Title: Bmp1, Bone morphogenetic protein 1, Mus musculus [P98063]

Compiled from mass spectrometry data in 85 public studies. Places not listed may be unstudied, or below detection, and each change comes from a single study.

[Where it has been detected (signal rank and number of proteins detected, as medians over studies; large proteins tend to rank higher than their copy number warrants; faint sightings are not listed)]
lung fibroblasts; no. 520 of 7100 (1 study)
amniotic fluid; no. 150 of 530 (1 study)
podocytes; no. 890 of 7400 (1 study)
saliva; no. 560 of 2200 (1 study)
cerebrospinal fluid; no. 730 of 2100 (4 studies, 580 to 1500)
MIN6 cells; no. 1300 of 5600 (2 studies, 1300 to 1400)
blood plasma; no. 710 of 1400 (3 studies, 350 to 920)
ascites; no. 730 of 1500 (2 studies, 720 to 740)
pancreatic islets; no. 2000 of 8400 (3 studies, 1800 to 2200)
nucleus pulposus; no. 1400 of 4300 (1 study)
blood myeloid cells; no. 1700 of 6000 (1 study)
synovial fluid; no. 1100 of 2000 (1 study)
aorta; no. 2000 of 4000 (2 studies, 1600 to 2300)
tendon; no. 1500 of 2300 (1 study)
skin fibroblasts; no. 2400 of 5400 (1 study)
ML-1 cells; no. 2800 of 7000 (1 study)
thoracic aorta; no. 3200 of 7900 (1 study)
GT1-7 cells; no. 2400 of 4200 (1 study)
hepatocytes; no. 3400 of 7700 (2 studies, 2900 to 3800)
tenocytes; no. 3200 of 6200 (1 study)
neural stem cells; no. 2600 of 4000 (1 study)
fibroblasts; no. 3700 of 7900 (1 study)
NSC-34 cells; no. 3300 of 6300 (1 study)
primary neurons; no. 4100 of 9200 (1 study)
embryonic fibroblasts; no. 3700 of 7500 (6 studies, 1200 to 5300)
cortical astrocytes; no. 3500 of 6500 (1 study)
cortical neurons; no. 3500 of 6200 (4 studies, 2400 to 4800)
E0771 cells; no. 3500 of 6000 (1 study)
kidney glomerulus; no. 4400 of 8800 (1 study)
spinal cord stem cell cultures; no. 4600 of 7700 (1 study)
visceral adipose tissue; no. 5000 of 8700 (1 study)
liver; no. 4800 of 7900 (5 studies, 3700 to 6700)
subcutaneous adipose tissue; no. 5100 of 8700 (1 study)
posterior presomitic mesoderm; no. 4800 of 7400 (1 study)
CD8+ T cells; no. 5000 of 7700 (1 study)
somites; no. 4900 of 7500 (1 study)
anterior presomitic mesoderm; no. 5000 of 7500 (1 study)

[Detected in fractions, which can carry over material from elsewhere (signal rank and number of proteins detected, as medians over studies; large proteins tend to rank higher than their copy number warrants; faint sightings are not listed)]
reprogrammed hepatocytes, culture medium; no. 27 of 1700 (1 study)
SCLC cells, extracellular vesicles; no. 41 of 2300 (1 study)
8661 pancreatic cancer cells, culture medium; no. 85 of 2600 (1 study)
astrocytes, culture medium; no. 160 of 3400 (1 study)
pancreatic cancer cells, culture medium; no. 150 of 2800 (1 study)
AML12 cells, extracellular vesicles; no. 48 of 240 (1 study)
MC3T3-E1 osteoblasts, extracellular vesicles; no. 110 of 650 (1 study)
embryonic fibroblasts, culture medium; no. 200 of 2300 (2 studies, 140 to 270)
dermal fibroblasts, culture medium; no. 180 of 1200 (2 studies, 150 to 200)
3T3-J2 fibroblasts, culture medium; no. 170 of 1100 (1 study)
pancreatic cancer cell lines, culture medium; no. 160 of 650 (1 study)
brain endothelial cells, culture medium; no. 290 of 2000 (1 study)
Melan-a cells, culture medium; no. 190 of 850 (1 study)
9091 pancreatic cancer cells, culture medium; no. 360 of 2700 (1 study)
early differentiated embryonic stem cells, chromatin; no. 460 of 4200 (1 study)
MIN6 cells, extracellular vesicles; no. 250 of 1100 (1 study)
Renca cells, extracellular vesicles; no. 230 of 840 (1 study)
MC3T3-E1 cells, matrix vesicles; no. 320 of 1600 (1 study)
cortical cultures, culture medium; no. 730 of 2500 (1 study)
brain endothelial cells, extracellular vesicles; no. 1500 of 4900 (1 study)

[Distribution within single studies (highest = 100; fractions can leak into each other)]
fractions of 4T1 cells: small extracellular vesicles 100, 2800 g pellet 50, large extracellular vesicles 22, motile vesicles 17, down to blebbisomes 4

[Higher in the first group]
conditioned medium of lethally irradiated mouse 3T3-J2 fibroblast feeder cells; low-quality vs standard-quality feeder layer, medium at 16 h: 3.3-fold (n=3)
whole aorta of Srf-floxed mice treated with tamoxifen; angiotensin II infusion vs no angiotensin II, in control mice: 2-fold (n=6)
mouse embryonic fibroblasts and early iPSC colonies during reprogramming with Yamanaka factors; CYLD-deficient vs wild-type, day 3 of reprogramming: 4.3-fold (n=3)
mouse embryonic fibroblasts and early iPSC colonies during reprogramming with Yamanaka factors; CYLD-deficient vs wild-type, day 4 of reprogramming: 2.7-fold (n=3)
conditioned medium (secretome) of cultured wild-type mouse hepatocytes; TGFB1 vs untreated, in wild-type hepatocytes: 4.7-fold (n=4)
conditioned medium (secretome) of cultured c-Rel knockout mouse hepatocytes; TGFB1 vs untreated, in c-Rel knockout hepatocytes: 6.1-fold (n=4)
liver of male C57BL/6 mice; CCl4 vs olive oil control: 1.5-fold (n=3)
mouse embryonic fibroblast (MEF) cells; osmotic stress (sucrose 450 mosm/L, 24 h) vs control medium, both Bpgm knockdown: 3.2-fold (n=5)
pancreas of mice; cerulein-induced acute pancreatitis vs sham: quantified only in AP (n=6)
primary myoblasts isolated from mouse gastrocnemius muscle and expanded in culture; ERK inhibitor (24 h) vs DMSO: 3.2-fold (n=3)

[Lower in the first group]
secreted proteins in concentrated culture supernatant of mouse 9091 pancreatic cancer cells; trametinib plus nintedanib (3 days) vs untreated: 1.8-fold (n=3)
secreted proteins in concentrated culture supernatant of mouse 9091 pancreatic cancer cells; trametinib plus nintedanib (7 days) vs untreated: 1.8-fold (n=3)
amniotic fluid of mouse fetuses; day 15 vs day 13: 2.7-fold (n=3)
amniotic fluid of mouse fetuses; day 17 vs day 11: 2.9-fold (n=3)
blood serum of adult male C57BL/6JCrl mice; adenine-induced chronic kidney disease vs control diet, both vehicle-treated: 2.6-fold (n=5)
cultured dorsal root ganglion explants of adult wild-type mice; oxaliplatin (50 uM, 48 h) vs vehicle: 1.8-fold (n=4)
cultured dorsal root ganglion explants of adult wild-type mice; oxaliplatin (25 uM, 48 h) vs vehicle: 2.4-fold (n=4)
mouse embryonic fibroblasts and early iPSC colonies during reprogramming with Yamanaka factors; day 3 vs day 0 of reprogramming, wild-type: 2.3-fold (n=3)
liver of male C57BL/6 mice; NPLC0393 vs no NPLC0393, both with CCl4: 1.6-fold (n=3)
allograft tumors of mouse melanoma cells grown in C57BL/6 mice; Ndufs4 knockout vs non-targeting control: 1.4-fold (n=4)
SILAC heavy-labelled mouse MIN6 insulinoma cells; lean-mouse adipocyte EVs (ultracentrifugation) vs vehicle: 1.6-fold (n=4)
SILAC heavy-labelled mouse MIN6 insulinoma cells; obese-mouse adipocyte EVs (ultracentrifugation) vs vehicle: 1.6-fold (n=4)
conditioned medium of cultured pancreatic cancer cells derived from KPCP mouse tumors; BB94 vs DMSO: 1.7-fold (n=3)
pancreatic islets of female mice; beta-cell Vps41 knockout vs floxed control: 2.2-fold (n=3)
visceral white adipose tissue of adult male C57BL/6 mice; high-fat diet in low responders vs control diet: 1.6-fold (n=6)

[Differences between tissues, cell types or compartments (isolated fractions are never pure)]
extracellular vesicles from mouse 4T1 breast cancer cells; MoVes vs small EVs: 5.3-fold lower (n=3)
extracellular vesicles from mouse 4T1 breast cancer cells; MoVes vs large EVs: 1.5-fold lower (n=3)